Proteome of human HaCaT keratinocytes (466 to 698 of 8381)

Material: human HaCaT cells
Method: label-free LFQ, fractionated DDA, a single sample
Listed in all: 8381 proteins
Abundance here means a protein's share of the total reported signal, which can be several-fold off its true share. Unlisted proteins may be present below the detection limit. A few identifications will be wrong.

Nascent polypeptide-associated complex subunit alpha, muscle-specific form (NACA) [E9PAV3]  0.044%
Serine-threonine kinase receptor-associated protein (STRAP) [Q9Y3F4]  0.044%
Small ribosomal subunit protein uS12 (RPS23) [P62266]  0.044%
Thioredoxin domain-containing protein 17 (TXNDC17) [Q9BRA2]  0.044%
Small ribosomal subunit protein eS10 (RPS10-NUDT3) [A0A1W2PQS6]  0.044%
26S proteasome non-ATPase regulatory subunit 13 (PSMD13) [B4DJ66]  0.044%
Peptidyl-prolyl cis-trans isomerase FKBP1A (FKBP1A) [P62942]  0.044%
Cysteine-rich protein 2 (CRIP2) [P52943]  0.044%
Coatomer subunit gamma-1 (COPG1) [Q9Y678]  0.043%
Succinate dehydrogenase [ubiquinone] flavoprotein subunit, mitochondrial (SDHA) [P31040]  0.043%
26S proteasome non-ATPase regulatory subunit 1 (PSMD1) [Q99460]  0.043%
Serine/arginine-rich splicing factor 3 (SRSF3) [P84103]  0.043%
Band 4.1-like protein 1 (EPB41L1) [Q9H4G0]  0.043%
Ornithine aminotransferase, mitochondrial (OAT) [P04181]  0.043%
Aminoacyl tRNA synthase complex-interacting multifunctional protein 2 (AIMP2) [Q13155]  0.042%
Catalase (CAT) [P04040]  0.042%
Leukotriene A-4 hydrolase (LTA4H) [P09960]  0.042%
Galectin-7 (LGALS7) [P47929]  0.042%
Trifunctional enzyme subunit beta, mitochondrial (HADHB) [P55084]  0.042%
Serine/arginine-rich splicing factor 7 (SRSF7) [Q16629]  0.042%
10 kDa heat shock protein, mitochondrial (HSPE1) [P61604]  0.042%
Proteasome subunit alpha type-5 (PSMA5) [P28066]  0.042%
DNA replication licensing factor MCM7 (MCM7) [P33993]  0.042%
Mitochondrial adenyl nucleotide antiporter SLC25A24 (SLC25A24) [Q6NUK1]  0.042%
GMP synthase [glutamine-hydrolyzing] (GMPS) [P49915]  0.042%
rRNA 2'-O-methyltransferase fibrillarin (FBL) [P22087]  0.042%
Ribosomal L1 domain-containing protein 1 (RSL1D1) [O76021]  0.042%
AP-1 complex subunit beta-1 (AP1B1) [Q10567]  0.042%
Lamina-associated polypeptide 2, isoform alpha (TMPO) [P42166]  0.042%
Small ribosomal subunit protein eS21 (RPS21) [P63220]  0.042%
Scaffold attachment factor B1 (SAFB) [Q15424]  0.042%
Endoplasmic reticulum resident protein 44 (ERP44) [Q9BS26]  0.042%
Proteasome subunit beta type (Q53FT8)  0.041%
Delta-1-pyrroline-5-carboxylate synthase (ALDH18A1) [P54886]  0.041%
Small ribosomal subunit protein eS27 (RPS27) [P42677]  0.041%
Aldo-keto reductase family 1 member A1 (AKR1A1) [P14550]  0.041%
NADH-cytochrome b5 reductase 3 (CYB5R3) [P00387]  0.041%
Calumenin (CALU) [O43852]  0.041%
Structural maintenance of chromosomes protein 4 (SMC4) [Q9NTJ3]  0.041%
Cytochrome b-c1 complex subunit 2, mitochondrial (UQCRC2) [P22695]  0.041%
14-3-3 protein gamma (YWHAG) [P61981]  0.041%
Cell division control protein 42 homolog (CDC42) [P60953]  0.041%
Treacle protein (TCOF1) [Q13428]  0.041%
Plakophilin-1 (PKP1) [Q13835]  0.041%
cDNA FLJ57640, highly similar to Serpin B5 (B4DWS9)  0.041%
Large ribosomal subunit protein eL14 (RPL14) [Q6IPH7]  0.041%
Envoplakin (EVPL) [Q92817]  0.041%
Serpin B6 (SERPINB6) [P35237]  0.04%
Eukaryotic translation initiation factor 3 subunit E (EIF3E) [P60228]  0.04%
Small ribosomal subunit protein uS15 (RPS13) [P62277]  0.04%
Electron transfer flavoprotein subunit alpha, mitochondrial (ETFA) [P13804]  0.04%
Major vault protein (MVP) [Q14764]  0.04%
Serine/threonine-protein kinase PAK 2 (PAK2) [Q13177]  0.04%
Nucleolar protein 58 (NOP58) [Q9Y2X3]  0.04%
Extended synaptotagmin-1 (ESYT1) [Q9BSJ8]  0.04%
Structural maintenance of chromosomes protein 2 (SMC2) [O95347]  0.039%
Barrier-to-autointegration factor (BANF1) [O75531]  0.039%
TJP2 [A0A024R233]  0.039%
Isocitrate dehydrogenase [NAD] subunit alpha, mitochondrial (IDH3A) [P50213]  0.039%
Mitogen-activated protein kinase 1 (MAPK1) [P28482]  0.039%
Ras-related C3 botulinum toxin substrate 1 (RAC1) [P63000]  0.039%
Isoleucine--tRNA ligase, mitochondrial (IARS2) [Q9NSE4]  0.039%
RNA-splicing ligase RtcB homolog (RTCB) [Q9Y3I0]  0.039%
Heterogeneous nuclear ribonucleoprotein A/B (HNRNPAB) [Q99729]  0.039%
Tumor protein D54 (TPD52L2) [O43399]  0.039%
HCG2044781 (PEDS1-UBE2V1) [I3L0A0]  0.039%
Jupiter microtubule associated homolog 1 (JPT1) [Q9UK76]  0.039%
Flap endonuclease 1 (FEN1) [P39748]  0.039%
Large ribosomal subunit protein eL24 (RPL24) [P83731]  0.039%
Ubiquitin carboxyl-terminal hydrolase 5 (USP5) [P45974]  0.039%
Microtubule-associated protein RP/EB family member 1 (MAPRE1) [Q15691]  0.038%
Coactosin-like protein (COTL1) [Q14019]  0.038%
Calpain-2 catalytic subunit (B2RCM3)  0.038%
Eukaryotic translation initiation factor 4H (EIF4H) [Q15056]  0.038%
Glutamine--tRNA ligase (QARS1) [P47897]  0.038%
Methionine--tRNA ligase, cytoplasmic (MARS1) [P56192]  0.038%
Cold shock domain-containing protein E1 (CSDE1) [O75534]  0.038%
F-actin-capping protein subunit alpha-1 (CAPZA1) [P52907]  0.038%
Eukaryotic translation initiation factor 3 subunit D (EIF3D) [O15371]  0.038%
Keratin, type I cytoskeletal 10 (KRT10) [P13645]  0.038%
Glutaredoxin-3 (GLRX3) [O76003]  0.038%
Specifically androgen-regulated gene protein (SARG) [Q9BW04]  0.038%
3-hydroxyacyl-CoA dehydrogenase type-2 (HSD17B10) [Q99714]  0.038%
Aminopeptidase B (RNPEP) [Q9H4A4]  0.038%
RNA-binding protein 8A (RBM8A) [Q9Y5S9]  0.038%
Proteasome subunit alpha type-4 (PSMA4) [P25789]  0.038%
Serine/arginine repetitive matrix protein 2 (SRRM2) [Q9UQ35]  0.038%
Acidic leucine-rich nuclear phosphoprotein 32 family member B (ANP32B) [Q92688]  0.038%
Glutathione S-transferase omega-1 (GSTO1) [P78417]  0.037%
EH domain-containing protein 4 (EHD4) [Q9H223]  0.037%
Constitutive coactivator of PPAR-gamma-like protein 1 (FAM120A) [Q9NZB2]  0.037%
Heterogeneous nuclear ribonucleoprotein D-like (HNRNPDL) [O14979]  0.037%
Small ribosomal subunit protein eS28 (RPS28) [P62857]  0.037%
Leucine-rich repeat-containing protein 59 (LRRC59) [Q96AG4]  0.037%
2-oxoglutarate dehydrogenase complex component E1 (OGDH) [Q02218]  0.037%
HLA class I histocompatibility antigen, A alpha chain (HLA-A) [P04439]  0.037%
Regulator of chromosome condensation (RCC1) [P18754]  0.037%
Cytoskeleton-associated protein 5 (CKAP5) [Q14008]  0.037%
Transportin-1 (TNPO1) [Q92973]  0.037%
26S proteasome regulatory subunit 4 (PSMC1) [P62191]  0.036%
Alkaline phosphatase, placental type (ALPP) [P05187]  0.036%
Protein RCC2 (RCC2) [Q9P258]  0.036%
DnaJ homolog subfamily A member 1 (DNAJA1) [P31689]  0.036%
Importin-7 (IPO7) [O95373]  0.036%
Bifunctional phosphoribosylaminoimidazole carboxylase/phosphoribosylaminoimidazole succinocarboxamide synthetase (PAICS) [P22234]  0.036%
Tumor-associated calcium signal transducer 2 (TACSTD2) [P09758]  0.036%
Electron transfer flavoprotein subunit beta (ETFB) [P38117]  0.036%
Adenosine 5'-monophosphoramidase HINT1 (HINT1) [P49773]  0.036%
RNA cytosine C(5)-methyltransferase NSUN2 (NSUN2) [Q08J23]  0.036%
ELAV-like protein 1 (ELAVL1) [Q15717]  0.036%
Actin-related protein 2/3 complex subunit 2 (ARPC2) [O15144]  0.036%
eIF5-mimic protein 1 (BZW2) [Q9Y6E2]  0.036%
Clustered mitochondria protein homolog (CLUH) [O75153]  0.036%
Integrin beta-1 (ITGB1) [P05556]  0.036%
Large ribosomal subunit protein eL34 (RPL34) [P49207]  0.035%
28S rRNA (cytosine(4447)-C(5))-methyltransferase (NOP2) [P46087]  0.035%
Structural maintenance of chromosomes protein 3 (SMC3) [Q9UQE7]  0.035%
Luc7-like protein (LUC7L2) [A0A0A6YYJ8]  0.035%
Eukaryotic peptide chain release factor GTP-binding subunit ERF3A (GSPT1) [P15170]  0.035%
Adenosine kinase (ADK) [P55263]  0.035%
B-cell receptor-associated protein 31 (BCAP31) [P51572]  0.035%
Galectin-1 (LGALS1) [P09382]  0.035%
Protein DEK (DEK) [P35659]  0.035%
Splicing factor 3A subunit 3 (SF3A3) [Q12874]  0.035%
Dihydrolipoyllysine-residue succinyltransferase component of 2-oxoglutarate dehydrogenase complex, mitochondrial (DLST) [P36957]  0.034%
Activator of 90 kDa heat shock protein ATPase homolog 1 (AHSA1) [O95433]  0.034%
Eukaryotic translation initiation factor 3 subunit F (EIF3F) [O00303]  0.034%
E3 ubiquitin-protein ligase UBR4 (UBR4) [Q5T4S7]  0.034%
Structural maintenance of chromosomes protein 1A (SMC1A) [Q14683]  0.034%
Protein PRRC2C (PRRC2C) [Q9Y520]  0.034%
Transforming protein RhoA (RHOA) [P61586]  0.034%
Peroxiredoxin-4 (PRDX4) [Q13162]  0.034%
Phenylalanine--tRNA ligase alpha subunit (FARSA) [Q9Y285]  0.034%
Small ribosomal subunit protein eS26 (RPS26) [P62854]  0.034%
Large ribosomal subunit protein eL32 (RPL32) [P62910]  0.034%
Cell cycle and apoptosis regulator protein 2 (CCAR2) [Q8N163]  0.034%
Macrophage migration inhibitory factor (MIF) [P14174]  0.034%
Cytochrome c oxidase subunit 5A, mitochondrial (COX5A) [P20674]  0.034%
Coatomer subunit beta' (COPB2) [P35606]  0.034%
26S proteasome regulatory subunit 6A (PSMC3) [R4GNH3]  0.034%
Casein kinase II subunit alpha (CSNK2A1/CSNK2A3) [P68400]  0.034%
NADH-cytochrome b5 reductase 1 (CYB5R1) [Q9UHQ9]  0.034%
RRP12-like protein (RRP12) [Q5JTH9]  0.034%
Adenylate kinase 2, mitochondrial (AK2) [P54819]  0.033%
Microtubule actin crosslinking factor 1 (MACF1) [H3BPE1]  0.033%
Histone H3-7 (H3-7) [Q5TEC6]  0.033%
Macrophage-capping protein (CAPG) [P40121]  0.033%
Protein ERGIC-53 (LMAN1) [P49257]  0.033%
Leucine rich repeat (In FLII) interacting protein 1, isoform CRA_c (LRRFIP1) [A0A0F7NGI8]  0.033%
Peroxisomal multifunctional enzyme type 2 (HSD17B4) [P51659]  0.033%
Tubulin--tyrosine ligase-like protein 12 (TTLL12) [Q14166]  0.033%
Leucine--tRNA ligase, cytoplasmic (LARS1) [Q9P2J5]  0.033%
Large neutral amino acids transporter small subunit 1 (SLC7A5) [Q01650]  0.033%
Eukaryotic peptide chain release factor subunit 1 (ETF1) [P62495]  0.033%
BAG family molecular chaperone regulator 3 (BAG3) [O95817]  0.033%
Heterogeneous nuclear ribonucleoprotein A0 (HNRNPA0) [Q13151]  0.033%
Dynamin-1-like protein (DNM1L) [O00429]  0.033%
Beta/gamma crystallin domain-containing protein 1 (CRYBG1) [Q9Y4K1]  0.033%
Tropomyosin alpha-4 chain (TPM4) [P67936]  0.033%
Splicing factor U2AF 65 kDa subunit (U2AF2) [P26368]  0.033%
Coatomer subunit delta (ARCN1) [P48444]  0.033%
Cysteine and histidine-rich domain-containing protein 1 (CHORDC1) [Q9UHD1]  0.033%
Large ribosomal subunit protein eL21 (RPL21) [P46778]  0.033%
26S proteasome regulatory subunit 10B (PSMC6) [P62333]  0.032%
Caprin-1 (CAPRIN1) [Q14444]  0.032%
Dynein light chain 1, cytoplasmic (DYNLL1) [P63167]  0.032%
Large ribosomal subunit protein eL22 (RPL22) [P35268]  0.032%
Epidermal growth factor receptor kinase substrate 8-like protein 2 (EPS8L2) [Q9H6S3]  0.032%
Alpha-aminoadipic semialdehyde dehydrogenase (A0A384MDZ8)  0.032%
High mobility group protein HMG-I/HMG-Y (HMGA1) [P17096]  0.032%
GTP-binding protein 4 (GTPBP4) [Q9BZE4]  0.032%
Cyclin-dependent kinase 1 (CDK1) [P06493]  0.032%
Serine/threonine-protein phosphatase 2A catalytic subunit alpha isoform (PPP2CA) [P67775]  0.032%
Proteasome adapter and scaffold protein ECM29 (ECPAS) [Q5VYK3]  0.032%
Histone deacetylase 1 (HDAC1) [Q13547]  0.032%
Ubiquitin carboxyl-terminal hydrolase 7 (USP7) [Q93009]  0.032%
Aminoacyl tRNA synthase complex-interacting multifunctional protein 1 (AIMP1) [Q12904]  0.032%
THO complex subunit 4 (ALYREF) [Q86V81]  0.032%
Interferon regulatory factor 6 (IRF6) [O14896]  0.032%
Histone H2A.V (H2AZ2/H2AZ1) [Q71UI9]  0.031%
26S proteasome non-ATPase regulatory subunit 3 (PSMD3) [O43242]  0.031%
Far upstream element-binding protein 3 (FUBP3) [Q96I24]  0.031%
Dolichyl-diphosphooligosaccharide--protein glycosyltransferase 48 kDa subunit (DDOST) [P39656]  0.031%
Mitotic interactor and substrate of PLK1 (MISP) [Q8IVT2]  0.031%
ATP-binding cassette sub-family E member 1 (ABCE1) [P61221]  0.031%
N-alpha-acetyltransferase 15, NatA auxiliary subunit (NAA15) [Q9BXJ9]  0.031%
Importin-4 (IPO4) [Q8TEX9]  0.031%
Transmembrane protein 43 (TMEM43) [Q9BTV4]  0.031%
Proteasome subunit alpha type-3 (PSMA3) [P25788]  0.031%
Large ribosomal subunit protein uL13 (RPL13A) [P40429]  0.031%
Myosin light chain 6B (MYL6B) [P14649]  0.031%
Stathmin (STMN1) [P16949]  0.031%
Drebrin-like protein (DBNL) [Q9UJU6]  0.031%
Phosphoribosylformylglycinamidine synthase (PFAS) [O15067]  0.031%
Rho GTPase-activating protein 1 (ARHGAP1) [Q07960]  0.031%
Serrate RNA effector molecule homolog (SRRT) [Q9BXP5]  0.031%
Tubulin-specific chaperone A (TBCA) [O75347]  0.031%
Septin-2 (SEPTIN2) [Q15019]  0.031%
Serine/arginine-rich splicing factor 6 (SRSF6) [Q13247]  0.031%
Histone H2A type 2-B (H2AC21) [Q8IUE6]  0.031%
Dihydropyrimidinase-related protein 2 (DPYSL2) [Q16555]  0.03%
Cytoplasmic FMR1-interacting protein 1 (CYFIP1) [Q7L576]  0.03%
26S proteasome non-ATPase regulatory subunit 7 (PSMD7) [P51665]  0.03%
Septin-7 (SEPTIN7) [Q16181]  0.03%
Proteasome subunit beta type-5 (PSMB5) [P28074]  0.03%
GTPase KRas (KRAS) [P01116]  0.03%
Perilipin-3 (PLIN3) [O60664]  0.03%
Alcohol dehydrogenase class-3 (ADH5) [P11766]  0.03%
Histone H2B type 1-B (H2BC3) [P33778]  0.03%
E3 ubiquitin/ISG15 ligase TRIM25 (TRIM25) [Q14258]  0.03%
Eukaryotic translation initiation factor 3 subunit G (EIF3G) [O75821]  0.03%
General transcription factor II-I (B4DH52)  0.03%
Ribose-phosphate pyrophosphokinase 2 (PRPS2) [P11908]  0.03%
UDP-glucose:glycoprotein glucosyltransferase 1 (UGGT1) [Q9NYU2]  0.03%
DNA (cytosine-5)-methyltransferase 1 (DNMT1) [P26358]  0.03%
Thioredoxin-like protein 1 (TXNL1) [O43396]  0.03%
Coronin-1C (CORO1C) [Q9ULV4]  0.03%
Endoplasmic reticulum resident protein 29 (ERP29) [P30040]  0.03%
Adenylate kinase isoenzyme 1 (AK1) [P00568]  0.03%
Ataxin-2-like protein (ATXN2L) [Q8WWM7]  0.03%
Small ribosomal subunit protein eS7 (RPS7) [P62081]  0.03%
Apoptotic chromatin condensation inducer 1 (ACIN1) [S4R3H4]  0.029%
Dipeptidyl peptidase 3 (DPP3) [Q9NY33]  0.029%
RNA cytidine acetyltransferase (NAT10) [Q9H0A0]  0.029%
Chromobox protein homolog 3 (CBX3) [Q13185]  0.029%
Sorcin (SRI) [P30626]  0.029%
Emerin (EMD) [P50402]  0.029%
Pre-mRNA-processing factor 6 (PRPF6) [O94906]  0.029%
SERPINB13 protein (SERPINB13) [B7ZKV6]  0.029%
Tubulin alpha-4A chain (TUBA4A) [P68366]  0.029%
Superoxide dismutase [Cu-Zn] (SOD1) [P00441]  0.029%
ATP synthase F(1) complex subunit gamma, mitochondrial (ATP5F1C) [P36542]  0.029%
Cysteine--tRNA ligase, cytoplasmic (B4DPV7)  0.029%